**NAD kinase (nadK) in Pseudomonas aeruginosa [Q9HZC0]**

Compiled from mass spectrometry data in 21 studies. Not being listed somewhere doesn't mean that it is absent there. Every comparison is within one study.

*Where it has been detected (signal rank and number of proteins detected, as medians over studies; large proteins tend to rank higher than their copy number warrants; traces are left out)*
- cultured cells (Pseudomonas aeruginosa with Pseudomonas phage WCHPA-P1): #750 of 3400 (1 study)
- cultured cells: #1200 of 2700 (18 studies, middle half 1100 to 1300)
- cultured cells (Pseudomonas aeruginosa with Pseudomonas phage phiKZ): #1300 of 3000 (2 studies, 630 to 1900)
- intracellular in epithelial cells (Pseudomonas aeruginosa with Homo sapiens): #2000 of 4200 (1 study)

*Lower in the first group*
- carbenicillin (4 h) vs untreated 4 h control [Pseudomonas aeruginosa clinical isolate LESB58 grown in cation-adjusted Mueller-Hinton broth]: 1.6x (n=4)

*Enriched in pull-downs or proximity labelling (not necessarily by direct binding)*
- heme probe IW39 vs DMSO, cells grown in minimal medium [probe-labelled, biotin-enriched proteins from Pseudomonas aeruginosa PAO1 cells]: 2.8x (n=4)